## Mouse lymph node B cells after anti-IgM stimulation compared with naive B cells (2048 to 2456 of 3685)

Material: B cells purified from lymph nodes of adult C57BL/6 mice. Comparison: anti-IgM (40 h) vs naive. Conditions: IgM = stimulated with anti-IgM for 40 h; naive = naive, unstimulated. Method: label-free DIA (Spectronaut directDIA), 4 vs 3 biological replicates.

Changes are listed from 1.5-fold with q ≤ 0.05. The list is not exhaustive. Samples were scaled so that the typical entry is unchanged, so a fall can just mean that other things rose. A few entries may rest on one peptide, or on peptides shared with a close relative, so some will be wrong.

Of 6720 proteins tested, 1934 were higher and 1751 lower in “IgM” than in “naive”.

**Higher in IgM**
gene	protein	factor	q
Mrpl12	Large ribosomal subunit protein bL12m	2.4×	7e-05
Chek2	Serine/threonine-protein kinase Chk2	2.4×	0.0003
Mrpl13	Large ribosomal subunit protein uL13m	2.4×	2e-05
Znf330	Zinc finger protein 330	2.4×	0.02
Rpl24	Large ribosomal subunit protein eL24	2.4×	4e-05
Gars1	Glycine--tRNA ligase	2.4×	6e-06
Tle4	Transducin-like enhancer protein 4	2.4×	0.001
Hspa14	Heat shock 70 kDa protein 14	2.4×	2e-05
Bdh1	D-beta-hydroxybutyrate dehydrogenase, mitochondrial	2.4×	0.001
Cul2	Cullin-2	2.4×	8e-06
Selenoi	Ethanolaminephosphotransferase 1	2.4×	0.0009
Ube2k	Ubiquitin-conjugating enzyme E2 K	2.4×	3e-05
Ciapin1	Anamorsin	2.4×	4e-05
Med26	Mediator of RNA polymerase II transcription subunit 26	2.4×	0.009
Pus7	Pseudouridylate synthase 7 homolog	2.4×	0.0002
Cdc26	Anaphase-promoting complex subunit CDC26	2.4×	0.005
Ide	Insulin-degrading enzyme	2.4×	4e-05
Mrpl58	Large ribosomal subunit protein mL62	2.4×	3e-05
Smyd5	Protein-lysine N-trimethyltransferase SMYD5	2.4×	1e-05
Nme2	Nucleoside diphosphate kinase B	2.4×	2e-05
Hsp90b1	Endoplasmin	2.4×	0.0001
Ascc3	Activating signal cointegrator 1 complex subunit 3	2.4×	0.0001
Naa40	N-alpha-acetyltransferase 40	2.4×	8e-05
Ncl	Nucleolin	2.4×	4e-05
Fxr2	RNA-binding protein FXR2	2.4×	0.0001
Psmb7	Proteasome subunit beta type-7	2.4×	0.0001
Vps26b	Vacuolar protein sorting-associated protein 26B	2.4×	0.0008
Slfn8	Schlafen family member 8	2.4×	0.009
Eif4e2	Eukaryotic translation initiation factor 4E type 2	2.3×	0.002
Setd6	N-lysine methyltransferase SETD6	2.3×	0.006
Mrpl46	Large ribosomal subunit protein mL46	2.3×	0.0006
Wdr3	WD repeat-containing protein 3	2.3×	2e-05
Nop14	Nucleolar protein 14	2.3×	9e-06
Rnf126	E3 ubiquitin-protein ligase RNF126	2.3×	0.0003
Pes1	Pescadillo homolog	2.3×	3e-06
Nsd1	Histone-lysine N-methyltransferase, H3 lysine-36 specific	2.3×	0.0002
Lamp2	Lysosome-associated membrane glycoprotein 2	2.3×	0.0001
Pabpc1	Polyadenylate-binding protein 1	2.3×	1e-05
Tbce	Tubulin-specific chaperone E	2.3×	7e-05
Nubp1	Cytosolic Fe-S cluster assembly factor NUBP1	2.3×	1e-05
Ambra1	Activating molecule in BECN1-regulated autophagy protein 1	2.3×	0.01
Canx	Calnexin	2.3×	4e-05
Rps3a	Small ribosomal subunit protein eS1	2.3×	6e-06
Utp3	Something about silencing protein 10	2.3×	0.005
Man2a2	Alpha-mannosidase 2x	2.3×	0.02
Pitrm1	Presequence protease, mitochondrial	2.3×	9e-06
Katna1	Katanin p60 ATPase-containing subunit A1	2.3×	0.01
Isca1	Iron-sulfur cluster assembly 1 homolog, mitochondrial	2.3×	0.0002
Ccdc86	Coiled-coil domain-containing protein 86	2.3×	8e-05
Aimp1	Aminoacyl tRNA synthase complex-interacting multifunctional protein 1	2.3×	1e-05
Rgs3	Regulator of G-protein signaling 3	2.3×	0.04
Rps17	Small ribosomal subunit protein eS17	2.3×	0.0004
Rpl3	Large ribosomal subunit protein uL3	2.3×	8e-06
Cox16	Cytochrome c oxidase assembly protein COX16 homolog, mitochondrial	2.3×	0.0009
Dynlrb1	Dynein light chain roadblock-type 1	2.3×	5e-05
Rrbp1	Ribosome-binding protein 1	2.3×	1e-05
Rpl5	Large ribosomal subunit protein uL18	2.3×	5e-05
Il4i1	L-amino-acid oxidase	2.3×	2e-05
Txndc15	Thioredoxin domain-containing protein 15	2.3×	0.002
Eif5a	Eukaryotic translation initiation factor 5A-1	2.3×	1e-05
Rps15a	Small ribosomal subunit protein uS8	2.3×	6e-05
Coq4	Ubiquinone biosynthesis protein COQ4 homolog, mitochondrial	2.3×	0.001
Kdm2b	Lysine-specific demethylase 2B	2.3×	4e-05
Pwp2	Periodic tryptophan protein 2 homolog	2.3×	6e-06
Ube2b	Ubiquitin-conjugating enzyme E2 B	2.3×	0.008
Psmg1	Proteasome assembly chaperone 1	2.3×	0.0003
Katnal2	Katanin p60 ATPase-containing subunit A-like 2	2.3×	0.0005
Dph6	Diphthine--ammonia ligase	2.3×	0.0008
Rps11	Small ribosomal subunit protein uS17	2.3×	1e-05
Dnaaf5	Dynein axonemal assembly factor 5	2.3×	0.0008
Nde1	Nuclear distribution protein nudE homolog 1	2.3×	0.002
Lclat1	Lysocardiolipin acyltransferase 1	2.3×	0.002
Ccs	Copper chaperone for superoxide dismutase	2.3×	0.01
Nfkb1	Nuclear factor NF-kappa-B p105 subunit	2.3×	1e-05
Dock5	Dedicator of cytokinesis protein 5	2.3×	0.01
Trim27	Zinc finger protein RFP	2.3×	0.0008
Poc1a	POC1 centriolar protein homolog A	2.3×	0.03
Bid	BH3-interacting domain death agonist	2.3×	0.001
Rbm38	RNA-binding protein 38	2.3×	8e-05
Pwp1	Periodic tryptophan protein 1 homolog	2.3×	7e-05
Rfc2	Replication factor C subunit 2	2.3×	3e-05
Ubr5	E3 ubiquitin-protein ligase UBR5	2.3×	1e-05
Clpx	ATP-dependent clpX-like chaperone, mitochondrial	2.3×	0.0004
Heatr1	G3X9HEAT repeat-containing protein 1	2.3×	5e-06
Arhgap24	Rho GTPase-activating protein 24	2.3×	8e-05
Cct8	T-complex protein 1 subunit theta	2.3×	2e-05
Zcchc7	Zinc finger CCHC domain-containing protein 7	2.3×	0.0008
Gm2a	Ganglioside GM2 activator	2.3×	0.0002
Nt5c2	Cytosolic purine 5'-nucleotidase	2.3×	6e-05
Aph1a	Gamma-secretase subunit APH-1A	2.3×	0.04
Rsl24d1	Probable ribosome biogenesis protein RLP24	2.3×	0.001
Mybbp1a	Myb-binding protein 1A	2.3×	2e-05
Atp5f1d	ATP synthase F(1) complex subunit delta, mitochondrial	2.3×	0.0002
Nomo1	BOS complex subunit NOMO1	2.3×	3e-05
Cyp20a1	Cytochrome P450 20A1	2.3×	3e-05
Naa15	N-alpha-acetyltransferase 15, NatA auxiliary subunit	2.3×	8e-06
Mrps11	Small ribosomal subunit protein uS11m	2.3×	9e-05
Mrpl14	Large ribosomal subunit protein uL14m	2.3×	0.0002
Rrp12	RRP12-like protein	2.3×	1e-05
Polr1g	DNA-directed RNA polymerase I subunit RPA34	2.3×	6e-05
Snd1	Staphylococcal nuclease domain-containing protein 1	2.3×	2e-05
Cct3	T-complex protein 1 subunit gamma	2.3×	4e-05
Rpl23	Large ribosomal subunit protein uL14	2.3×	6e-06
Phc2	Polyhomeotic-like protein 2	2.3×	3e-05
Tdrd3	Tudor domain-containing protein 3	2.3×	0.003
Elovl5	Very long chain fatty acid elongase 5	2.3×	0.008
Cox7a2	Cytochrome c oxidase subunit 7A2, mitochondrial	2.3×	0.007
Dhx37	Q6DEAH (Asp-Glu-Ala-His) box polypeptide 37	2.3×	4e-05
Gba1	Lysosomal acid glucosylceramidase	2.2×	0.0004
Ube2r2	Ubiquitin-conjugating enzyme E2 R2	2.2×	0.0009
Eif2s3y	Eukaryotic translation initiation factor 2 subunit 3, Y-linked	2.2×	6e-06
R3hdm1	B9R3hdm1 protein	2.2×	0.008
Nsun2	RNA cytosine C(5)-methyltransferase NSUN2	2.2×	8e-05
Tbl2	Transducin beta-like protein 2	2.2×	1e-05
Afg2a	ATPase family gene 2 protein homolog A	2.2×	1e-05
Sdad1	Protein SDA1 homolog	2.2×	6e-05
Ogfr	Opioid growth factor receptor	2.2×	0.0003
Ube2a	Ubiquitin-conjugating enzyme E2 A	2.2×	0.01
Aldh18a1	Delta-1-pyrroline-5-carboxylate synthase	2.2×	2e-05
Ndufaf2	NADH dehydrogenase [ubiquinone] 1 alpha subcomplex assembly factor 2	2.2×	0.0002
Bahd1	Bromo adjacent homology domain-containing 1 protein	2.2×	0.006
Paox	Peroxisomal N(1)-acetyl-spermine/spermidine oxidase	2.2×	0.0001
Wdr48	WD repeat-containing protein 48	2.2×	0.0002
Polr3h	DNA-directed RNA polymerase III subunit RPC8	2.2×	0.004
Rplp0	Large ribosomal subunit protein uL10	2.2×	4e-05
Cmc2	COX assembly mitochondrial protein 2 homolog	2.2×	0.001
Lsg1	Large subunit GTPase 1 homolog	2.2×	4e-05
Ammecr1	Nuclear protein AMMECR1	2.2×	0.04
Snap47	Synaptosomal-associated protein 47	2.2×	0.01
Cct7	T-complex protein 1 subunit eta	2.2×	1e-05
Hspd1	60 kDa heat shock protein, mitochondrial	2.2×	6e-06
Pdap1	28 kDa heat- and acid-stable phosphoprotein	2.2×	0.0001
Pip5k1a	Phosphatidylinositol 4-phosphate 5-kinase type-1 alpha	2.2×	0.0001
Nasp	Nuclear autoantigenic sperm protein	2.2×	9e-05
Zfp36l1	mRNA decay activator protein ZFP36L1	2.2×	0.007
Leprotl1	Leptin receptor overlapping transcript-like 1	2.2×	0.03
Rexo2	Oligoribonuclease, mitochondrial	2.2×	0.0004
Metap2	Methionine aminopeptidase 2	2.2×	0.0002
Usp10	Ubiquitin carboxyl-terminal hydrolase 10	2.2×	4e-05
Rpap3	RNA polymerase II-associated protein 3	2.2×	1e-05
Mrpl17	Large ribosomal subunit protein bL17m	2.2×	6e-05
Stau1	Double-stranded RNA-binding protein Staufen homolog 1	2.2×	0.001
Wdr36	Q3WD repeat domain 36	2.2×	1e-05
Mkrn2	E3 ubiquitin-protein ligase makorin-2	2.2×	0.002
Haus4	HAUS augmin-like complex subunit 4	2.2×	4e-05
Wdr12	Ribosome biogenesis protein WDR12	2.2×	0.0002
Tacc2	Transforming acidic coiled-coil-containing protein 2	2.2×	0.02
Eif3m	Eukaryotic translation initiation factor 3 subunit M	2.2×	0.0001
Rps20	Small ribosomal subunit protein uS10	2.2×	7e-05
Ythdf1	YTH domain-containing family protein 1	2.2×	0.0003
Mrps18c	Small ribosomal subunit protein bS18m	2.2×	0.004
Ndufaf7	Protein arginine methyltransferase NDUFAF7, mitochondrial	2.2×	0.0001
Mbtd1	MBT domain-containing protein 1	2.2×	0.005
Mbd3	Methyl-CpG-binding domain protein 3	2.2×	0.01
Nacc1	Nucleus accumbens-associated protein 1	2.2×	9e-05
Egr3	Early growth response protein 3	2.2×	0.0007
Aimp2	Aminoacyl tRNA synthase complex-interacting multifunctional protein 2	2.2×	3e-05
Ccdc43	Coiled-coil domain-containing protein 43	2.2×	0.01
Ncln	BOS complex subunit NCLN	2.2×	0.0001
Lman1	Protein ERGIC-53	2.2×	5e-05
Glrx3	Glutaredoxin-3	2.2×	0.0001
Ufm1	Ubiquitin-fold modifier 1	2.2×	0.004
Timm50	Mitochondrial import inner membrane translocase subunit TIM50	2.2×	1e-05
Lck	Proto-oncogene tyrosine-protein kinase LCK	2.2×	0.0002
Nek6	Serine/threonine-protein kinase Nek6	2.2×	0.05
Arl5a	ADP-ribosylation factor-like protein 5A	2.2×	0.001
Trmt2a	tRNA (uracil-5-)-methyltransferase homolog A	2.2×	3e-05
Ghitm	Growth hormone-inducible transmembrane protein	2.2×	2e-05
Nfx1	Transcriptional repressor NF-X1	2.2×	0.005
Vps13a	Intermembrane lipid transfer protein VPS13A	2.2×	0.0003
Tnip1	TNFAIP3-interacting protein 1	2.2×	6e-05
Nme1	Nucleoside diphosphate kinase A	2.2×	2e-05
Rnf34	E3 ubiquitin-protein ligase RNF34	2.2×	0.003
Foxk2	Forkhead box protein K2	2.2×	0.003
Cox7a2l	Cytochrome c oxidase subunit 7A2-like, mitochondrial	2.2×	0.0006
Eif1	Eukaryotic translation initiation factor 1	2.2×	0.0009
Wbp4	WW domain-binding protein 4	2.2×	0.0007
Nat10	RNA cytidine acetyltransferase	2.2×	7e-05
Ecd	Protein ecdysoneless homolog	2.2×	0.0002
Wdr4	tRNA (guanine-N(7)-)-methyltransferase non-catalytic subunit WDR4	2.2×	0.0001
Rpl7a	Large ribosomal subunit protein eL8	2.1×	1e-05
Golgb1	E9Golgi autoantigen, golgin subfamily b, macrogolgin 1	2.1×	0.008
Eif3k	Eukaryotic translation initiation factor 3 subunit K	2.1×	0.0002
Slx9	Ribosome biogenesis protein SLX9 homolog	2.1×	9e-05
Hsp90aa1	Heat shock protein HSP 90-alpha	2.1×	7e-05
Hspe1	10 kDa heat shock protein, mitochondrial	2.1×	8e-05
Ube2j1	Ubiquitin-conjugating enzyme E2 J1	2.1×	0.0001
Psmg3	Proteasome assembly chaperone 3	2.1×	3e-05
Cinp	Cyclin-dependent kinase 2-interacting protein	2.1×	0.05
U2af1l4	Splicing factor U2AF 26 kDa subunit	2.1×	0.02
Mrps2	Small ribosomal subunit protein uS2m	2.1×	0.0006
Utp4	U3 small nucleolar RNA-associated protein 4 homolog	2.1×	0.0004
Tma16	Translation machinery-associated protein 16	2.1×	0.01
Atf1	Cyclic AMP-dependent transcription factor ATF-1	2.1×	0.02
Ergic1	Endoplasmic reticulum-Golgi intermediate compartment protein 1	2.1×	6e-05
Nbn	Nibrin	2.1×	0.0004
Slc25a10	Mitochondrial dicarboxylate carrier	2.1×	0.0002
Mrpl23	Large ribosomal subunit protein uL23m	2.1×	0.0001
Ppp4r2	Serine/threonine-protein phosphatase 4 regulatory subunit 2	2.1×	8e-05
Riok1	Serine/threonine-protein kinase RIO1	2.1×	0.0002
Ube2o	(E3-independent) E2 ubiquitin-conjugating enzyme UBE2O	2.1×	2e-05
Suz12	Polycomb protein Suz12	2.1×	2e-05
Mrps18a	Large ribosomal subunit protein mL66	2.1×	0.001
Fmc1	Protein FMC1 homolog	2.1×	0.03

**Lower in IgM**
gene name	protein	factor	q
Sptbn1	Spectrin beta chain, non-erythrocytic 1	2.4×	1e-05
Acaa2	3-ketoacyl-CoA thiolase, mitochondrial	2.4×	1e-05
Gmfb	Glia maturation factor beta	2.4×	4e-05
Sipa1l1	Signal-induced proliferation-associated 1-like protein 1	2.3×	0.03
Pacs1	Phosphofurin acidic cluster sorting protein 1	2.3×	4e-05
Gatd3	Glutamine amidotransferase-like class 1 domain-containing protein 3, mitochondrial	2.3×	3e-05
Cdk5rap2	CDK5 regulatory subunit-associated protein 2	2.3×	0.02
Mcat	Malonyl-CoA-acyl carrier protein transacylase, mitochondrial	2.3×	0.02
Crtc3	CREB-regulated transcription coactivator 3	2.3×	0.04
Aff4	AF4/FMR2 family member 4	2.3×	0.004
Lgmn	Legumain	2.3×	0.0003
Gsdmd	Gasdermin-D	2.3×	2e-05
Borcs5	BLOC-1-related complex subunit 5	2.3×	9e-05
Pax5	Paired box protein Pax-5	2.3×	0.0003
Tmub1	Transmembrane and ubiquitin-like domain-containing protein 1	2.3×	0.004
Lrrfip2	Leucine-rich repeat flightless-interacting protein 2	2.3×	0.03
Gbe1	1,4-alpha-glucan-branching enzyme	2.3×	0.005
Proser1	Proline and serine-rich protein 1	2.3×	0.007
Card6	E9Caspase recruitment domain family, member 6	2.3×	0.0007
Pdpr	Pyruvate dehydrogenase phosphatase regulatory subunit, mitochondrial	2.3×	0.0005
Rchy1	RING finger and CHY zinc finger domain-containing protein 1	2.3×	0.0003
Anxa11	Annexin A11	2.3×	3e-06
Tbc1d13	TBC1 domain family member 13	2.3×	2e-05
Nadk2	NAD kinase 2, mitochondrial	2.3×	0.0004
Igkv9-120	Immunoglobulin kappa chain variable 9-120	2.3×	0.001
Mtnd4	NADH-ubiquinone oxidoreductase chain 4	2.3×	0.003
H1-3	Histone H1.3	2.3×	4e-05
Pax2	Paired box protein Pax-2	2.3×	7e-05
Usp3	Ubiquitin carboxyl-terminal hydrolase 3	2.3×	2e-05
Itpr1	Inositol 1,4,5-trisphosphate-gated calcium channel ITPR1	2.3×	0.0005
Madd	MAP kinase-activating death domain protein	2.3×	0.001
Sod2	Superoxide dismutase [Mn], mitochondrial	2.3×	0.0001
Cmpk1	UMP-CMP kinase	2.3×	3e-05
Slc12a6	Solute carrier family 12 member 6	2.3×	0.002
Sap130	Histone deacetylase complex subunit SAP130	2.3×	0.002
Cryzl2	Quinone oxidoreductase-like protein 2	2.3×	0.002
Tada2b	D3Z4Transcriptional adapter	2.3×	0.006
Papss1	Bifunctional 3'-phosphoadenosine 5'-phosphosulfate synthase 1	2.3×	2e-05
Irak4	Interleukin-1 receptor-associated kinase 4	2.3×	0.003
Agap2	Arf-GAP with GTPase, ANK repeat and PH domain-containing protein 2	2.3×	0.0003
Arpc3	Actin-related protein 2/3 complex subunit 3	2.3×	1e-05
Elk3	ETS domain-containing protein Elk-3	2.3×	0.02
Galk2	N-acetylgalactosamine kinase	2.3×	0.0009
Aldh2	Aldehyde dehydrogenase, mitochondrial	2.3×	2e-05
Nr3c1	Glucocorticoid receptor	2.3×	0.0001
Igh-VJ558	Ig heavy chain V region 108A	2.3×	0.04
Vps33a	Vacuolar protein sorting-associated protein 33A	2.3×	0.002
Washc5	WASH complex subunit 5	2.3×	0.0002
Idh1	Isocitrate dehydrogenase [NADP] cytoplasmic	2.3×	1e-05
Csk	Tyrosine-protein kinase CSK	2.3×	3e-05
Clybl	Citramalyl-CoA lyase, mitochondrial	2.3×	0.002
Becn1	Beclin-1	2.3×	0.004
Isg20l2	Interferon-stimulated 20 kDa exonuclease-like 2	2.3×	4e-05
Cript	Cysteine-rich PDZ-binding protein	2.3×	6e-05
Tmem19	Transmembrane protein 19	2.3×	0.05
Macrod1	ADP-ribose glycohydrolase MACROD1	2.3×	0.0007
Fcrl1	Fc receptor-like protein 1	2.3×	0.009
Rbsn	Rabenosyn-5	2.3×	0.01
Gys1	Glycogen [starch] synthase, muscle	2.3×	0.005
Rab33b	Ras-related protein Rab-33B	2.3×	0.01
Wrap53	Telomerase Cajal body protein 1	2.3×	0.002
Vps72	Vacuolar protein sorting-associated protein 72 homolog	2.3×	0.04
Arid5a	AT-rich interactive domain-containing protein 5A	2.3×	0.05
Stard5	StAR-related lipid transfer protein 5	2.3×	0.003
Gpd2	Glycerol-3-phosphate dehydrogenase, mitochondrial	2.2×	4e-06
Mettl26	Methyltransferase-like 26	2.2×	0.0003
Add3	Gamma-adducin	2.2×	6e-06
Fcrla	Fc receptor-like A	2.2×	8e-06
Grk6	G protein-coupled receptor kinase 6	2.2×	6e-06
Ezr	Ezrin	2.2×	3e-05
Cenpa	Histone H3-like centromeric protein A	2.2×	0.0003
Pck2	Phosphoenolpyruvate carboxykinase [GTP], mitochondrial	2.2×	0.0002
Ssh2	Protein phosphatase Slingshot homolog 2	2.2×	0.02
Traf3ip2	E3 ubiquitin ligase TRAF3IP2	2.2×	0.004
P01630	Ig kappa chain V-II region 7S34.1	2.2×	0.007
Gimap9	GTPase IMAP family member 9	2.2×	0.0003
Mrps25	Small ribosomal subunit protein mS25	2.2×	0.001
Elk4	ETS domain-containing protein Elk-4	2.2×	0.02
Terf1	Telomeric repeat-binding factor 1	2.2×	0.02
F13b	Coagulation factor XIII B chain	2.2×	0.004
Zmiz1	Zinc finger MIZ domain-containing protein 1	2.2×	0.0001
Card11	Caspase recruitment domain-containing protein 11	2.2×	2e-05
Rassf2	Ras association domain-containing protein 2	2.2×	2e-05
Camk2b	Calcium/calmodulin-dependent protein kinase type II subunit beta	2.2×	0.02
Dcps	m7GpppX diphosphatase	2.2×	5e-06
Tpk1	Thiamine pyrophosphokinase 1	2.2×	0.0004
Eef2k	Eukaryotic elongation factor 2 kinase	2.2×	0.03
Trabd	TraB domain-containing protein	2.2×	8e-05
Sccpdh	Saccharopine dehydrogenase-like oxidoreductase	2.2×	0.02
Synj1	Synaptojanin-1	2.2×	0.0003
P01786	Ig heavy chain V region MOPC 47A	2.2×	0.007
Cabin1	B9Calcineurin binding protein 1	2.2×	0.04
Cnn3	Calponin-3	2.2×	4e-05
Tsc1	Hamartin	2.2×	0.03
Tbpl1	TATA box-binding protein-like 1	2.2×	0.0005
Lipe	Hormone-sensitive lipase	2.2×	0.005
Nt5c	5'(3')-deoxyribonucleotidase, cytosolic type	2.2×	0.0002
Mov10	Putative helicase MOV-10	2.2×	0.003
Apmap	Adipocyte plasma membrane-associated protein	2.2×	0.0009
Dcp1b	mRNA-decapping enzyme 1B	2.2×	0.03
Ifi35	Interferon-induced 35 kDa protein homolog	2.2×	0.002
Spin1	Spindlin-1	2.2×	0.0003
Uggt1	UDP-glucose:glycoprotein glucosyltransferase 1	2.2×	1e-05
Rmdn1	Regulator of microtubule dynamics protein 1	2.2×	0.0002
Frg1	Protein FRG1	2.2×	9e-06
Phactr4	Phosphatase and actin regulator 4	2.2×	0.0007
Phf20l1	PHD finger protein 20-like protein 1	2.2×	0.008
Psmb10	Proteasome subunit beta type-10	2.2×	3e-05
Strn	Striatin	2.2×	2e-05
Mboat7	Membrane-bound acylglycerophosphatidylinositol O-acyltransferase MBOAT7	2.2×	3e-05
Mical1	[F-actin]-monooxygenase MICAL1	2.2×	1e-05
Uqcr11	Cytochrome b-c1 complex subunit 10	2.2×	0.03
H1-5	Histone H1.5	2.2×	0.0006
Pds5b	Sister chromatid cohesion protein PDS5 homolog B	2.2×	0.0001
Pip4k2a	Phosphatidylinositol 5-phosphate 4-kinase type-2 alpha	2.2×	0.0004
Adprm	Manganese-dependent ADP-ribose/CDP-alcohol diphosphatase	2.2×	0.01
Agpat3	1-acyl-sn-glycerol-3-phosphate acyltransferase gamma	2.2×	0.003
Cd209b	CD209 antigen-like protein B	2.2×	0.04
Vps26c	Vacuolar protein sorting-associated protein 26C	2.2×	0.0009
Arhgap27	Rho GTPase-activating protein 27	2.2×	0.002
Ceacam1	Cell adhesion molecule CEACAM1	2.2×	0.0005
Dis3l	DIS3-like exonuclease 1	2.2×	0.005
Nlrx1	NLR family member X1	2.2×	0.03
Mllt6	MLLT6	2.2×	0.001
Napg	Gamma-soluble NSF attachment protein	2.2×	1e-05
Prkaa1	5'-AMP-activated protein kinase catalytic subunit alpha-1	2.2×	3e-05
Glud1	Glutamate dehydrogenase 1, mitochondrial	2.2×	1e-05
Selenof	Selenoprotein F	2.2×	0.0002
Otulin	Ubiquitin thioesterase otulin	2.2×	9e-05
Adss1	Adenylosuccinate synthetase isozyme 1	2.2×	0.02
Leng8	Leukocyte receptor cluster member 8 homolog	2.2×	0.0005
Zfx	Zinc finger X-chromosomal protein	2.2×	0.003
Eml2	Echinoderm microtubule-associated protein-like 2	2.1×	2e-05
Sdr39u1	Epimerase family protein SDR39U1	2.1×	2e-05
Ube2v2	Ubiquitin-conjugating enzyme E2 variant 2	2.1×	0.004
Utp23	rRNA-processing protein UTP23 homolog	2.1×	0.0003
Prpf38b	Pre-mRNA-splicing factor 38B	2.1×	1e-05
Ago2	Protein argonaute-2	2.1×	1e-05
Mroh1	Maestro heat-like repeat-containing protein family member 1	2.1×	0.03
Hemk2	Methyltransferase HEMK2	2.1×	0.007
Rcn2	Reticulocalbin-2	2.1×	0.0003
Ighv1-69	A0A075B5Immunoglobulin heavy variable 1-69	2.1×	0.01
Kdm5a	Lysine-specific demethylase 5A	2.1×	0.002
Rab5b	Ras-related protein Rab-5B	2.1×	0.0004
Vars2	Valine--tRNA ligase, mitochondrial	2.1×	0.001
Q9D937	Uncharacterized protein C11orf98 homolog	2.1×	0.0002
Cyria	CYFIP-related Rac1 interactor A	2.1×	0.0006
Wipf1	WAS/WASL-interacting protein family member 1	2.1×	0.0001
Mon1b	Vacuolar fusion protein MON1 homolog B	2.1×	0.005
Tmsb10	Thymosin beta-10	2.1×	0.0004
Prkacb	cAMP-dependent protein kinase catalytic subunit beta	2.1×	4e-05
Gtf3c1	General transcription factor 3C polypeptide 1	2.1×	0.002
Tmed8	Protein TMED8	2.1×	0.0003
Rb1cc1	RB1-inducible coiled-coil protein 1	2.1×	0.01
Mpg	DNA-3-methyladenine glycosylase	2.1×	0.002
Vps4a	Vacuolar protein sorting-associated protein 4A	2.1×	0.0005
Dr1	Protein Dr1	2.1×	5e-05
Uchl1	Ubiquitin carboxyl-terminal hydrolase isozyme L1	2.1×	0.007
Scnm1	Sodium channel modifier 1	2.1×	0.0003
F5	Coagulation factor V	2.1×	0.002
Ikbkb	Inhibitor of nuclear factor kappa-B kinase subunit beta	2.1×	1e-05
Uba5	Ubiquitin-like modifier-activating enzyme 5	2.1×	0.0008
Tmod3	Tropomodulin-3	2.1×	9e-06
Rab29	Ras-related protein Rab-7L1	2.1×	0.003
Sp2	Transcription factor Sp2	2.1×	0.0003
Rhog	Rho-related GTP-binding protein RhoG	2.1×	4e-05
Lancl1	Glutathione S-transferase LANCL1	2.1×	8e-05
Avl9	Late secretory pathway protein AVL9 homolog	2.1×	0.001
Msn	Moesin	2.1×	6e-05
Wwp2	NEDD4-like E3 ubiquitin-protein ligase WWP2	2.1×	0.003
Zzef1	Zinc finger ZZ-type and EF-hand domain-containing protein 1	2.1×	0.0004
Map2k2	Dual specificity mitogen-activated protein kinase kinase 2	2.1×	0.0003
Tmpo	Lamina-associated polypeptide 2, isoforms beta/delta/epsilon/gamma	2.1×	7e-05
Arid4a	AT-rich interactive domain-containing protein 4A	2.1×	0.0003
Ifi30	Gamma-interferon-inducible lysosomal thiol reductase	2.1×	0.0003
Ephx1	Epoxide hydrolase 1	2.1×	9e-05
Pold4	DNA polymerase delta subunit 4	2.1×	0.0003
Mtmr3	Phosphatidylinositol-3,5-bisphosphate 3-phosphatase MTMR3	2.1×	0.0003
Tomm40l	Mitochondrial import receptor subunit TOM40B	2.1×	0.01
Suclg2	Succinate--CoA ligase [GDP-forming] subunit beta, mitochondrial	2.1×	2e-05
Msl3	MSL complex subunit 3	2.1×	0.02
Sephs1	Selenide, water dikinase 1	2.1×	0.0003
Crlf3	Cytokine receptor-like factor 3	2.1×	9e-05
Tp53rkb	EKC/KEOPS complex subunit Tp53rkb	2.1×	0.0002
Dxo	Decapping and exoribonuclease protein	2.1×	0.009
Inpp5d	Phosphatidylinositol 3,4,5-trisphosphate 5-phosphatase 1	2.1×	7e-06
Coro1a	Coronin-1A	2.1×	4e-06
Dnajb4	DnaJ homolog subfamily B member 4	2.1×	0.004
Ankrd54	Ankyrin repeat domain-containing protein 54	2.1×	0.002
Tspan31	Tetraspanin-31	2.1×	0.01
Dusp11	RNA/RNP complex-1-interacting phosphatase	2.1×	0.04
Strip1	Striatin-interacting protein 1	2.1×	0.0001
Slc25a25	Mitochondrial adenyl nucleotide antiporter SLC25A25	2.1×	0.02
Isoc1	Isochorismatase domain-containing protein 1	2.1×	0.0002
Ngly1	Peptide-N(4)-(N-acetyl-beta-glucosaminyl)asparagine amidase	2.1×	0.001
Ccdc88c	Protein Daple	2.1×	0.02
Vezf1	Q5Vascular endothelial zinc finger 1	2.1×	0.001
Armc10	Armadillo repeat-containing protein 10	2×	6e-05
Mideas	E9Q2Mitotic deacetylase associated SANT domain protein	2×	0.02
Mef2c	Myocyte-specific enhancer factor 2C	2×	0.0003
Dpm1	Dolichol-phosphate mannosyltransferase subunit 1	2×	2e-05
Ccny	Cyclin-Y	2×	0.004
Ppp3ca	Protein phosphatase 3 catalytic subunit alpha	2×	6e-05
Ndufb4	NADH dehydrogenase [ubiquinone] 1 beta subcomplex subunit 4	2×	0.0001
Cisd2	CDGSH iron-sulfur domain-containing protein 2	2×	3e-05